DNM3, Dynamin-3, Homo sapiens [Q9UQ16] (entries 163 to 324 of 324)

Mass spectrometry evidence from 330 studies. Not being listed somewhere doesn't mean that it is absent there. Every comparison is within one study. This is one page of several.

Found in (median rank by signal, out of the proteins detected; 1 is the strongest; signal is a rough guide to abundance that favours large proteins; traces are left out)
  lymphoma cell lines [rank 3300 of 9100 (1 study)]
  KURAMOCHI cells [rank 2500 of 5100 (1 study)]
  ACH-3P cells [rank 1800 of 2600 (1 study)]
  medulloblastoma [rank 3100 of 7700 (2 studies, 2300 to 3900)]
  heart [rank 2300 of 4400 (3 studies, 1100 to 2700)]
  right ventricle myocardium [rank 1800 of 2600 (1 study)]
  kidney [rank 2700 of 5400 (2 studies, 1800 to 3600)]
  induced pluripotent stem cells [rank 3200 of 7800 (6 studies, 1000 to 4100)]
  prostate cancer cells [rank 3400 of 8400 (2 studies, 3000 to 3700)]
  nasal mucosa [rank 2300 of 4000 (1 study)]
  MIA PaCa-2 cells [rank 3200 of 7700 (2 studies, 2500 to 4000)]
  cholangiocytes [rank 3200 of 7500 (1 study)]
  LP-1 cells [rank 3400 of 8100 (1 study)]
  brain microvascular endothelial cells [rank 2400 of 4000 (1 study)]
  NCI-H660 cells [rank 3700 of 9500 (1 study)]
  tumor pericytes [rank 2900 of 5600 (1 study)]
  left ventricle [rank 3100 of 6200 (3 studies, 2900 to 3900)]
  coronary artery endothelial cells [rank 2700 of 4800 (1 study)]
  differentiated neural progenitor cells [rank 3000 of 5900 (1 study)]
  SK-OV-3 cells [rank 2800 of 4800 (1 study)]
  PANC-1 cells [rank 3700 of 8500 (2 studies, 1900 to 5600)]
  LNCaP cells [rank 3600 of 7700 (2 studies, 1500 to 5700)]
  occipital artery [rank 2700 of 4200 (1 study)]
  intermediate monocytes [rank 2700 of 4100 (1 study)]
  pluripotent stem cell-derived neurons [rank 2700 of 4100 (1 study)]
  KMS-34 cells [rank 2900 of 4700 (1 study)]
  skin [rank 3000 of 4800 (1 study)]
  leukemic stem/progenitor cells [rank 3900 of 7800 (1 study)]
  embryoid bodies [rank 3800 of 7200 (1 study)]
  thoracic aorta [rank 3700 of 6800 (1 study)]
  skull bone marrow [rank 3000 of 4300 (1 study)]
  mobilized peripheral blood CD34+ cells [rank 4100 of 8300 (1 study)]
  carotid atherosclerotic plaque [rank 3000 of 4400 (1 study)]
  neurons [rank 3400 of 5800 (1 study)]
  aortic smooth muscle cells [rank 3300 of 5300 (1 study)]
  AMO-1 cells [rank 3300 of 5300 (1 study)]
  naive pluripotent stem cells [rank 3000 of 4300 (1 study)]
  kidney tubulointerstitium [rank 3800 of 6800 (1 study)]
  foreskin fibroblasts [rank 3900 of 7200 (1 study)]
  liver [rank 3500 of 5700 (2 studies, 3100 to 4000)]
  A-498 cells [rank 4200 of 7400 (1 study)]
  melanoma cells [rank 4200 of 7400 (1 study)]
  SUM159PT cells [rank 3500 of 5300 (1 study)]
  Huh7 cells [rank 4200 of 7200 (3 studies, 2100 to 5200)]
  QBI-293 cells [rank 4100 of 7000 (1 study)]
  dermal microvascular endothelial cells [rank 4100 of 6500 (1 study)]
  iPSC-derived retinal pigment epithelium [rank 4400 of 7600 (1 study)]
  skin tumor [rank 4100 of 6500 (1 study)]
  kidney cortex [rank 4000 of 6200 (1 study)]
  pancreatic tumor [rank 4500 of 7600 (1 study)]
  Huh7 cells (Homo sapiens with SARS coronavirus) [rank 4200 of 6500 (1 study)]
  blastocyst [rank 3900 of 5800 (1 study)]
  heart left ventricle [rank 4300 of 6800 (2 studies, 3300 to 5400)]
  peripheral blood mononuclear cells [rank 4300 of 6300 (1 study)]
  dermal fibroblasts [rank 4800 of 7100 (2 studies, 3800 to 5700)]
  LM2 cells [rank 5000 of 7400 (1 study)]
  iPSC-derived astrocytes (Homo sapiens with JC polyomavirus) [rank 5100 of 7600 (1 study)]
  SU.86.86 cells [rank 5300 of 7900 (1 study)]
  Merkel cell carcinoma xenograft tumor (Homo sapiens with Mus musculus) [rank 6200 of 11000 (1 study)]
  NCI-H929 cells [rank 5600 of 8500 (1 study)]
  SW1463 cells [rank 5700 of 8600 (1 study)]

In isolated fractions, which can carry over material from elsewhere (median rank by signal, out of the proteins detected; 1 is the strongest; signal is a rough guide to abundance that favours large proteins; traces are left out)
  frontal cortex, extracellular matrix [rank 63 of 900 (1 study)]
  cerebral cortex, insoluble fraction [rank 91 of 1200 (1 study)]
  middle frontal gyrus, membranes [rank 110 of 1700 (1 study)]
  cerebral cortex, synaptoneurosomes [rank 230 of 5400 (1 study)]
  subventricular zone, extracellular matrix [rank 84 of 700 (1 study)]
  angular gyrus, sarkosyl-insoluble fraction [rank 300 of 7500 (1 study)]
  fetal cortex cerebroids, insoluble extracellular matrix fraction [rank 170 of 2500 (1 study)]
  angular gyrus, Sarkosyl-soluble fraction [rank 290 of 4000 (1 study)]
  fetal cortex cerebroids, soluble ECM fraction [rank 270 of 2800 (1 study)]
  frontal cortex, sarkosyl-insoluble fraction [rank 240 of 2100 (1 study)]
  brain white matter, myelin [rank 370 of 4600 (1 study)]
  brain, sarkosyl-insoluble fraction [rank 300 of 2500 (1 study)]
  retina, extracellular vesicles [rank 220 of 1300 (1 study)]
  cerebral cortex, microvessels [rank 500 of 6100 (1 study)]
  parietal cortex, extracellular matrix [rank 180 of 590 (1 study)]
  substantia nigra pars compacta, neuromelanin granules [rank 280 of 1200 (1 study)]
  cerebral cortex, sarkosyl-insoluble fraction [rank 510 of 1800 (1 study)]
  NCCIT cells, membranes [rank 690 of 3400 (1 study)]
  fibroblasts, organelles (Homo sapiens with Murine respirovirus) [rank 1100 of 6700 (1 study)]
  spinal cord, synaptoneurosomes [rank 1000 of 5500 (1 study)]
  iPSC-derived cortical neurons, insoluble fraction [rank 780 of 3200 (1 study)]
  fetal cortex cerebroids, cellular CHAPS-soluble fraction [rank 730 of 2700 (1 study)]
  fibroblasts, organelles [rank 1200 of 6700 (1 study)]
  white matter, extracellular vesicles [rank 860 of 3500 (1 study)]
  iPSC-derived cardiac fibroblast matrix, decellularized extracellular matrix [rank 1200 of 5700 (1 study)]
  fibroblasts, nucleus (Homo sapiens with Murine respirovirus) [rank 1500 of 6600 (1 study)]
  fibroblasts, nucleus [rank 1700 of 6600 (1 study)]

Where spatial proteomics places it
  nucleus (UniProt gives cytoplasm and cytoskeleton) [U2OS cells]
  actin cytoskeleton [HEK293 cells]

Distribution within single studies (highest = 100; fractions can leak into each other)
  MCF7 cells 100, HCC70 cells 99, HCC1187 cells 92, HCC1569 cells 91, down to BT-549 cells 55
  MDA-MB-231 cells 100, HCC2157 cells 94, MDA-MB-468 cells 76, HCC1599 cells 72, down to SUM185PE cells 43
  RPMI-7951 cells 100, A375 cells 99, SK-MEL-3 cells 40, SK-MEL-1 cells 31, down to G-361 cells 25
  MOLT-17 cells 100, COG-LL-355h cells 93, TALL-104 cells 65, ALL-PO cells 63, down to LC4-1 cells 18
  K562 cells 100, NCI-H1975 cells 90, LPS141 cells 72, SK-MEL-147 cells 45, down to SK-MEL-2 cells 1
  MOLM-16 cells 100, K562 cells 37, NOMO-1 cells 15
  fractions of HEK293T cells: whole 100, microsomes 58, REEP5-positive ER membrane vesicles 53

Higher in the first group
  SARS-CoV-2 infection (24 h) vs mock [human Calu-3 cells]: 1.9× (n=3)
  day 70 vs day 0 of differentiation [human cerebral organoids derived from stem cells]: 1.6× (n=4)
  day 120 vs day 0 of differentiation [human cerebral organoids derived from stem cells]: 1.8× (n=4)
  neurons vs neural progenitor cells [cortical neurons differentiated from human induced pluripotent stem cells vs neural progenitor cells differentiated from human induced pluripotent stem cells]: quantified only in Neurons (n=6)
  cortical organoids (IDMA medium) vs undifferentiated iPSCs [10-week cortical organoids differentiated from human induced pluripotent stem cells vs human induced pluripotent stem cells (UCLiOO017-A-1 line)]: 34× (n=3)
  cortical organoids (BrainPhys medium) vs undifferentiated iPSCs [10-week cortical organoids differentiated from human induced pluripotent stem cells vs human induced pluripotent stem cells (UCLiOO017-A-1 line)]: 12× (n=3)
  hypoxia (1% O2, 1 week) vs normoxia (21% O2) [human HEK293 wild-type cells]: 1.7× (n=3)
  HBO1 overexpression vs empty vector [human HEK293T cells]: quantified only in HBO1 overexpression (n=3)
  NDUFS2 knockout vs wild type [human HEK293T cells]: 2.1× (n=3)
  MG132 vs DMSO in cysteine-free medium [human HEK293T cells]: 1.8× (n=4)
  Ngn2-induced neurons (18 days) vs hiPSCs [human hiPSC-derived Ngn2-induced neurons vs human hiPSCs]: 13× (n=2)
  day 2 vs day 0 of neuronal differentiation [H9 human embryonic stem cells differentiating into induced neurons by NGN2 induction]: 2.8× (n=2)
  day 4 vs day 0 of neuronal differentiation [H9 human embryonic stem cells differentiating into induced neurons by NGN2 induction]: 4.6× (n=2)
  day 6 vs day 0 of neuronal differentiation [H9 human embryonic stem cells differentiating into induced neurons by NGN2 induction]: 6.1× (n=2)
  day 8 vs day 0 of neuronal differentiation [H9 human embryonic stem cells differentiating into induced neurons by NGN2 induction]: 7.3× (n=2); this study has 2 more such comparisons
  9 days of differentiation vs undifferentiated iPSCs [human iPSC-derived NGN2-induced glial-free excitatory neurons (igNeurons) differentiated from iPSCs]: 2.3× (n=3)
  day 15 vs day 9 of differentiation [human iPSC-derived NGN2-induced glial-free excitatory neurons (igNeurons) differentiated from iPSCs]: 2.7× (n=3)
  day 40 neurons vs undifferentiated iPSCs [human iPSC-derived NGN2-induced glial-free excitatory neurons (igNeurons) differentiated from iPSCs]: 12× (n=3)
  day 7 of neuronal induction vs undifferentiated iPSCs [human iPSC-derived cells carrying doxycycline-inducible NGN2, cultured feeder-free]: 2.2× (n=3)
  day 14 of neuronal induction vs undifferentiated iPSCs [human iPSC-derived cells carrying doxycycline-inducible NGN2, cultured feeder-free]: 3.2× (n=3)
  day 3 of neuronal differentiation vs undifferentiated iPSCs [human KOLF2.1J iPSCs differentiated into neurons in culture]: 2× (n=5)
  day 7 of neuronal differentiation vs undifferentiated iPSCs [human KOLF2.1J iPSCs differentiated into neurons in culture]: 1.5× (n=5)
  day 10 of neuronal differentiation vs undifferentiated iPSCs [human KOLF2.1J iPSCs differentiated into neurons in culture]: 2.2× (n=5)
  day 14 of neuronal differentiation vs undifferentiated iPSCs [human KOLF2.1J iPSCs differentiated into neurons in culture]: 4.3× (n=5); this study has 2 more such comparisons
  10 nM R1881 vs ethanol vehicle [human LNCaP cells grown in charcoal-stripped serum medium]: 1.8× (n=3)
  day 15 of differentiation vs day 0, wild type [human LUHMES cells differentiated towards neurons in culture]: 2.3× (n=3)
  formalin-fixed paraffin-embedded vs fresh frozen preservation [WHO grade I meningioma tumour tissue from patients]: 3.2× (n=8)
  PC3 prostate cancer cells vs benign RWPE-1 cells, both in MEM [human PC3 prostate cancer cells vs human RWPE-1 benign prostate epithelial cells]: 1.7× (n=3)
  day 8 vs day 0 of neuronal induction, 2D culture [human ReNcell neural stem cells differentiated into neurons]: 1.4× (n=2)
  day 18 vs day 0 of neuronal induction, 2D culture [human ReNcell neural stem cells differentiated into neurons]: 1.6× (n=2)
  day 18 vs day 0 of neuronal induction, 3D culture [human ReNcell neural stem cells differentiated into neurons]: 1.5× (n=2)
  periprosthetic joint infection vs non-infectious arthroplasty failure [sonicate fluid from arthroplasty components removed at revision surgery from people]: 2.2× (n=24)
  day 90 vs day 60 [intact dorsal forebrain-enriched telencephalic organoids grown from human H9 embryonic stem cells]: 1.7× (n=3)

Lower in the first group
  BRAF inhibitor-resistant vs sensitive A375 cells [human A375 melanoma cells]: quantified only in Sensitive (n=3)
  BRAF-inhibitor-resistant A375R vs parental A375, both DMSO-treated [BRAF-inhibitor-resistant human A375R melanoma cells selected with PLX4032 vs human A375 melanoma cells]: quantified only in A375 DMSO (n=4)
  c9+FTLD-TDP vs healthy control [brain tissue from human donors]: 3.2× (n=10)
  triple-negative breast tumor vs matched adjacent non-tumor tissue [surgically resected breast tissue from patients with triple-negative breast cancer]: 2× (n=9)
  tazemetostat vs DMSO, wild-type HIV-1 infection [human CD4+ T cells infected in vitro with wild-type HIV-1]: 1.5× (n=6)
  development group (neonates and infants) vs children and adults [brain microvessels isolated from post-mortem human cortex]: 1.8× (n=10)
  covalent PIN1 inhibitor CL41 vs DMSO [cultured human cells]: 1.5× (n=2)
  covalent PIN1 inhibitor CL71 vs DMSO [cultured human cells]: 1.4× (n=2)
  embryoid body differentiation vs undifferentiated stem cells [embryoid bodies differentiated from human H9 embryonic stem cells vs human H9 embryonic stem cells]: 1.4× (n=3)
  Alzheimer's disease (Braak 4-6) vs non-demented controls (Braak 0-3) [frontal cortex tissue homogenates from human donors]: 1.6× (n=30)
  cerebral amyloid angiopathy vs non-demented controls (Braak 0-3) [frontal cortex tissue homogenates from human donors]: 2.1× (n=5)
  iPSC 201B7 vs parental dermal fibroblasts [human induced pluripotent stem cells 201B7 vs human dermal fibroblasts HDF1388 in culture]: quantified only in Fibroblasts (n=3)
  day 17 of differentiation vs day 0 [human induced pluripotent stem cells differentiated into keratinocytes in culture]: 1.9× (n=5)
  day 7 of differentiation vs day 0 iPSCs [human Ff-I01 iPSCs differentiated into hepatocyte-like cells in 2D culture]: 1.9× (n=3)
  day 11 of differentiation vs day 0 iPSCs [human Ff-I01 iPSCs differentiated into hepatocyte-like cells in 2D culture]: 2.2× (n=3)
  day 13 of differentiation vs day 0 iPSCs [human Ff-I01 iPSCs differentiated into hepatocyte-like cells in 2D culture]: 2.5× (n=3)
  day 21 of differentiation vs day 0 iPSCs [human Ff-I01 iPSCs differentiated into hepatocyte-like cells in 2D culture]: 2.5× (n=3)
  tamoxifen-resistant (TAMR) cells with 4-hydroxytamoxifen vs parental cells in normal medium [human MCF7 breast cancer cells]: 1.6× (n=3)
  MZ1-resistant vs parental [human SUM159 breast cancer cells]: 1.6× (n=4)

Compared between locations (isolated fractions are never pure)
  density fraction 4 (endo-lysosomal-enriched EVs) vs fraction 1 (plasma membrane-enriched EVs) [extracellular vesicles isolated by density gradient from postmortem brain tissue of individuals with Alzheimer's disease]: 3.6× higher (n=8)
  density fraction 8 vs fraction 1 [extracellular vesicles isolated by density gradient from postmortem brain tissue of individuals with Alzheimer's disease]: 3.3× higher (n=5)
  nucleus vs cytosol, resting cells [Homo sapiens CD4+ T cells]: 5.9× lower (n=3)
  membrane/organelle fraction vs cytosol, resting cells [Homo sapiens CD4+ T cells]: 4× lower (n=3)
  isolated cerebral vessels vs bulk cortical tissue [cortical brain tissue of healthy adult humans]: 6× lower (n=4)
  cortical plate vs ventricular zone [microdissected layers of human developing neocortex]: 10× higher (n=4, technical repeats)
  foreskin fibroblasts vs HS980 embryonic stem cells [Homo sapiens]: 1.4× lower (n=3)
  microsomes vs cell lysate [human HEK293T cells expressing cleavable epitope-tagged REEP5]: 1.8× lower (n=3)
  neurites vs somata, wild-type ZNF804A [Homo sapiens iPSC-derived cortical neurons]: 2.6× higher (n=5)
  KURAMOCHI vs CAOV3 cells [Homo sapiens]: quantified only in KURAMOCHI (n=6)
  blood vessels vs alveoli [laser-microdissected formalin-fixed paraffin-embedded lung sections from people with idiopathic pulmonary fibrosis]: 3.3× higher (n=3)

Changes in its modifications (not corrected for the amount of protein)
  S769 phosphorylation (Q9UQ16): CRP-XL (10 µg/ml, 5 min) vs resting [washed blood platelets from healthy adult volunteers]: 1.5× lower (n=5)
  T353 phosphorylation (Q9UQ16): 10% serum (10 min) vs untreated [human ML-1 cells]: 2.9× lower (n=4)